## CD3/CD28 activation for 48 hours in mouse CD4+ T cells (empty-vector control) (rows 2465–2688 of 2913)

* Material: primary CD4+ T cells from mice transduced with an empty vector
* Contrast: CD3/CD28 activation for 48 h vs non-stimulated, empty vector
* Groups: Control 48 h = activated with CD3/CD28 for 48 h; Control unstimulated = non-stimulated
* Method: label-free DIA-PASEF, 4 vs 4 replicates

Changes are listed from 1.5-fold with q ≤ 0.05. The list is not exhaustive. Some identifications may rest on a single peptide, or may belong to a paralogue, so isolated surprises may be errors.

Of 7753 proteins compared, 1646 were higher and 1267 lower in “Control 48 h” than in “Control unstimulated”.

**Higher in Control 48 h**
* Lman1  1.6x, 4/4 agree, q=9e-07
* Mmut  1.6x, 4/4 agree, q=1e-07
* Camsap1  1.6x, 4/4 agree, q=0.0005
* Mdn1  1.6x, 4/4 agree, q=4e-08
* Riok1  1.6x, 4/4 agree, q=1e-06
* Man1a1  1.6x, 4/4 agree, q=1e-07
* Tbc1d2  1.6x, 4/4 agree, q=0.001
* Abca3  1.6x, 4/4 agree, q=0.0001
* Tmx3  1.6x, 4/4 agree, q=1e-07
* Mtg1  1.6x, 4/4 agree, q=4e-06
* Med28  1.6x, 4/4 agree, q=0.002
* Slc25a16  1.6x, 4/4 agree, q=0.0005
* Dhrs13  1.6x, 4/4 agree, q=4e-07
* Edem3  1.6x, 4/4 agree, q=6e-05
* Tmem186  1.6x, 4/4 agree, q=0.01
* Kpna2  1.6x, 4/4 agree, q=1e-07
* Canx  1.6x, 4/4 agree, q=4e-06
* Erlin2  1.6x, 4/4 agree, q=9e-08
* Pign  1.6x, 4/4 agree, q=0.001
* Lamp2  1.6x, 4/4 agree, q=4e-06
* Slfn2  1.6x, 4/4 agree, q=1e-05
* Adck1  1.6x, 4/4 agree, q=2e-05
* Pex16  1.6x, 4/4 agree, q=5e-07
* Endog  1.6x, 4/4 agree, q=6e-05
* Llph  1.6x, 4/4 agree, q=0.003
* Atp5mk  1.6x, 4/4 agree, q=7e-06
* Nars2  1.6x, 4/4 agree, q=5e-06
* Chchd5  1.6x, 4/4 agree, q=0.05
* Spryd7  1.6x, 4/4 agree, q=7e-05
* Erlin1  1.6x, 4/4 agree, q=4e-06
* Smyd2  1.6x, 4/4 agree, q=2e-05
* Ehd1  1.6x, 4/4 agree, q=4e-07
* Mrto4  1.6x, 4/4 agree, q=3e-07
* Bend3  1.6x, 4/4 agree, q=0.01
* Rpn1  1.6x, 4/4 agree, q=6e-08
* Polr3b  1.6x, 4/4 agree, q=1e-06
* Ncdn  1.6x, 4/4 agree, q=2e-05
* Ptgir  1.6x, 4/4 agree, q=0.005
* Rabac1  1.6x, 4/4 agree, q=0.007
* Trmt10c  1.6x, 4/4 agree, q=7e-06
* Dhx30  1.6x, 4/4 agree, q=6e-08
* Ndufaf1  1.6x, 4/4 agree, q=3e-07
* Arl14ep  1.6x, 4/4 agree, q=2e-05
* Gemin7  1.6x, 4/4 agree, q=0.01
* Tmem97  1.6x, 4/4 agree, q=0.0001
* Eapp  1.6x, 4/4 agree, q=0.0003
* Ghitm  1.6x, 4/4 agree, q=9e-06
* Bcs1l  1.6x, 4/4 agree, q=6e-06
* Ndufb5  1.6x, 4/4 agree, q=4e-07
* Stard3nl  1.6x, 4/4 agree, q=2e-05
* Zmpste24  1.6x, 4/4 agree, q=1e-06
* Sting1  1.6x, 4/4 agree, q=5e-08
* Wars2  1.6x, 4/4 agree, q=7e-06
* Ndufb9  1.6x, 4/4 agree, q=3e-06
* Tapt1  1.6x, 4/4 agree, q=6e-07
* Hm13  1.6x, 4/4 agree, q=1e-05
* Zcchc10  1.6x, 4/4 agree, q=0.002
* Xxylt1  1.6x, 4/4 agree, q=5e-06
* Slc7a1  1.6x, 4/4 agree, q=0.0001
* Utp6  1.6x, 4/4 agree, q=5e-08
* Mpv17  1.6x, 4/4 agree, q=0.0003
* Mtrf1l  1.6x, 4/4 agree, q=9e-07
* Ralgapa2  1.6x, 4/4 agree, q=0.009
* Mrps31  1.6x, 4/4 agree, q=6e-07
* Ndufa5  1.6x, 4/4 agree, q=9e-07
* Pdhx  1.6x, 4/4 agree, q=3e-07
* Cinp  1.6x, 4/4 agree, q=0.0006
* Mtnd5  1.6x, 4/4 agree, q=4e-05
* Rhot1  1.6x, 4/4 agree, q=1e-07
* Larp1b  1.6x, 4/4 agree, q=0.0005
* Ptprj  1.6x, 4/4 agree, q=0.001
* Mtg2  1.6x, 4/4 agree, q=0.0001
* C1qbp  1.6x, 4/4 agree, q=8e-08
* Dcaf4  1.6x, 4/4 agree, q=4e-05
* Chid1  1.6x, 4/4 agree, q=1e-05
* Nepro  1.6x, 4/4 agree, q=2e-06
* Txndc9  1.6x, 4/4 agree, q=5e-06
* Ifih1  1.6x, 4/4 agree, q=2e-06
* Etv6  1.6x, 4/4 agree, q=2e-07
* Rrp9  1.6x, 4/4 agree, q=4e-07
* Ankrd27  1.6x, 4/4 agree, q=3e-05
* Tm9sf1  1.6x, 4/4 agree, q=3e-07
* Hspa5  1.6x, 4/4 agree, q=3e-07
* Mrpl22  1.6x, 4/4 agree, q=9e-07
* Jund  1.6x, 4/4 agree, q=6e-07
* Myef2  1.6x, 4/4 agree, q=7e-07
* Kif1c  1.6x, 4/4 agree, q=0.002
* Rars2  1.6x, 4/4 agree, q=6e-08
* Wdr73  1.6x, 4/4 agree, q=7e-07
* Mettl7a1  1.6x, 4/4 agree, q=0.0007
* Rdh11  1.6x, 4/4 agree, q=5e-08
* Mrpl46  1.6x, 4/4 agree, q=2e-07
* Alg2  1.6x, 4/4 agree, q=2e-06
* Sgpl1  1.6x, 4/4 agree, q=3e-07
* Ubxn4  1.6x, 4/4 agree, q=9e-06
* Pdss1  1.6x, 4/4 agree, q=0.01
* Nop10  1.6x, 4/4 agree, q=1e-05
* Nfkb2  1.6x, 4/4 agree, q=1e-06
* Emc1  1.6x, 4/4 agree, q=4e-07
* Sdf2l1  1.6x, 4/4 agree, q=5e-07
* Prxl2b  1.6x, 4/4 agree, q=0.02
* Entpd6  1.6x, 4/4 agree, q=0.0005
* Pnpla2  1.6x, 4/4 agree, q=0.007
* Cisd1  1.6x, 4/4 agree, q=3e-07
* Rpl28  1.6x, 4/4 agree, q=2e-06
* Cox6c  1.6x, 4/4 agree, q=9e-05
* Ubl3  1.6x, 4/4 agree, q=0.0004
* Sun1  1.6x, 4/4 agree, q=1e-06
* Ipo4  1.6x, 4/4 agree, q=4e-07
* Utp11  1.6x, 4/4 agree, q=1e-06
* Entpd4  1.6x, 4/4 agree, q=0.001
* Vezt  1.6x, 4/4 agree, q=0.002
* Nr1h2  1.6x, 4/4 agree, q=0.01
* Nop14  1.6x, 4/4 agree, q=2e-07
* Lyrm4  1.6x, 4/4 agree, q=1e-06
* Utp15  1.6x, 4/4 agree, q=6e-08
* Ero1a  1.6x, 4/4 agree, q=2e-06
* Lyrm9  1.6x, 4/4 agree, q=0.0002
* Erp29  1.6x, 4/4 agree, q=1e-05

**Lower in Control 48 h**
* Ctdspl2  1.5x, 4/4 agree, q=5e-06
* Ccdc71  1.5x, 4/4 agree, q=0.002
* DSCC1  1.5x, 4/4 agree, q=8e-05
* Arpc4  1.5x, 4/4 agree, q=6e-05
* Ppp1r12a  1.5x, 4/4 agree, q=9e-08
* Mepce  1.5x, 4/4 agree, q=3e-06
* Dgkz  1.5x, 4/4 agree, q=5e-06
* Plekha7  1.5x, 4/4 agree, q=0.03
* Mier1  1.5x, 4/4 agree, q=7e-05
* Rbm33  1.5x, 4/4 agree, q=9e-05
* Slc43a2  1.5x, 4/4 agree, q=0.0005
* Stx5  1.5x, 4/4 agree, q=2e-05
* Slx4ip  1.5x, 4/4 agree, q=0.002
* Znf787  1.5x, 4/4 agree, q=0.0002
* Ube2l3  1.5x, 4/4 agree, q=2e-07
* Creg1  1.5x, 4/4 agree, q=0.001
* H1-5  1.5x, 4/4 agree, q=0.003
* Pfkm  1.5x, 4/4 agree, q=3e-07
* Nlrc5  1.5x, 4/4 agree, q=0.002
* Ggh  1.5x, 4/4 agree, q=7e-06
* Zfp646  1.5x, 4/4 agree, q=0.002
* Cep350  1.5x, 4/4 agree, q=2e-05
* Acsl3  1.5x, 4/4 agree, q=1e-06
* Pfkp  1.5x, 4/4 agree, q=1e-07
* Ran  1.5x, 4/4 agree, q=1e-05
* Gnpda2  1.5x, 4/4 agree, q=0.004
* Lims1  1.5x, 4/4 agree, q=2e-06
* Galns  1.5x, 4/4 agree, q=1e-05
* Bcl2l11  1.5x, 4/4 agree, q=0.0001
* Ppp3cb  1.5x, 4/4 agree, q=1e-06
* Ppp1r8  1.5x, 4/4 agree, q=4e-06
* Foxo3  1.5x, 4/4 agree, q=7e-06
* Hnrnpa2b1  1.5x, 4/4 agree, q=6e-07
* Ccnb2  1.5x, 4/4 agree, q=2e-05
* Selenoi  1.5x, 4/4 agree, q=0.0008
* Snx20  1.5x, 4/4 agree, q=3e-05
* Psma7  1.5x, 4/4 agree, q=1e-06
* Actr2  1.5x, 4/4 agree, q=2e-07
* Cln5  1.5x, 4/4 agree, q=0.0009
* Gigyf1  1.5x, 4/4 agree, q=0.0001
* Spice1  1.5x, 4/4 agree, q=0.0007
* Fhl3  1.5x, 4/4 agree, q=5e-07
* Actr3  1.5x, 4/4 agree, q=1e-07
* Ccdc77  1.5x, 4/4 agree, q=0.04
* Cog6  1.5x, 4/4 agree, q=5e-05
* Gstt2  1.5x, 4/4 agree, q=2e-07
* R3hcc1l  1.5x, 4/4 agree, q=0.002
* Gfus  1.5x, 4/4 agree, q=1e-06
* Gstp1  1.5x, 4/4 agree, q=1e-05
* Pgam1  1.5x, 4/4 agree, q=4e-07
* Gpcpd1  1.5x, 4/4 agree, q=0.004
* Anxa11  1.5x, 4/4 agree, q=1e-06
* Snx2  1.5x, 4/4 agree, q=4e-06
* Mllt6  1.5x, 4/4 agree, q=0.0005
* Mef2a  1.5x, 4/4 agree, q=0.005
* Smndc1  1.5x, 4/4 agree, q=0.0001
* Uhrf2  1.5x, 4/4 agree, q=3e-06
* Cep192  1.5x, 4/4 agree, q=2e-05
* Rabl6  1.5x, 4/4 agree, q=2e-05
* Trbv13-2  1.5x, 4/4 agree, q=5e-05
* Psma3  1.5x, 4/4 agree, q=3e-06
* Tmpo  1.5x, 4/4 agree, q=3e-07
* Kdm5b  1.5x, 4/4 agree, q=1e-05
* Hint1  1.5x, 4/4 agree, q=9e-06
* Glod4  1.5x, 4/4 agree, q=1e-07
* Rnaseh2c  1.5x, 4/4 agree, q=9e-06
* Itpr2  1.5x, 4/4 agree, q=5e-06
* Klhl25  1.5x, 4/4 agree, q=0.0002
* Tuba4a  1.5x, 4/4 agree, q=9e-06
* Gpi  1.5x, 4/4 agree, q=1e-07
* Adi1  1.5x, 4/4 agree, q=1e-06
* Gpd1l  1.5x, 4/4 agree, q=2e-06
* Rps6ka1  1.5x, 4/4 agree, q=4e-07
* Camk4  1.5x, 4/4 agree, q=1e-06
* Arpc1a  1.5x, 4/4 agree, q=3e-07
* Brd3  1.5x, 4/4 agree, q=1e-06
* Syf2  1.5x, 4/4 agree, q=4e-05
* Pitpna  1.5x, 4/4 agree, q=3e-06
* Arpc5l  1.5x, 4/4 agree, q=7e-05
* Plekha5  1.5x, 4/4 agree, q=1e-05
* Gtf2i  1.5x, 4/4 agree, q=4e-07
* Alkbh6  1.5x, 4/4 agree, q=0.0002
* Mnd1  1.5x, 4/4 agree, q=0.004
* Kcnv2  1.5x, 4/4 agree, q=0.004
* Srsf4  1.5x, 4/4 agree, q=2e-05
* Dnase2  1.5x, 4/4 agree, q=0.009
* Tnrc6b  1.5x, 4/4 agree, q=7e-06
* Ppm1h  1.5x, 4/4 agree, q=1e-05
* Znf654  1.5x, 4/4 agree, q=4e-07
* Tbcd  1.5x, 4/4 agree, q=3e-07
* Pola1  1.5x, 4/4 agree, q=1e-07
* Dennd1a  1.5x, 4/4 agree, q=7e-06
* Gpbp1  1.5x, 4/4 agree, q=0.003
* Mis18bp1  1.5x, 4/4 agree, q=9e-05
* Spag7  1.5x, 4/4 agree, q=2e-06
* Lcmt1  1.5x, 4/4 agree, q=5e-06
* Tkt  1.5x, 4/4 agree, q=1e-07
* Thumpd2  1.5x, 4/4 agree, q=0.002
* Aldh7a1  1.5x, 4/4 agree, q=2e-06
* S1pr4  1.5x, 4/4 agree, q=0.007
* Aco1  1.5x, 4/4 agree, q=6e-07
* Cmc4  1.5x, 3/3 agree, q=0.008
* Taf4  1.5x, 4/4 agree, q=6e-06
* Gnai2  1.5x, 4/4 agree, q=1e-07
* Fbxo7  1.5x, 4/4 agree, q=0.005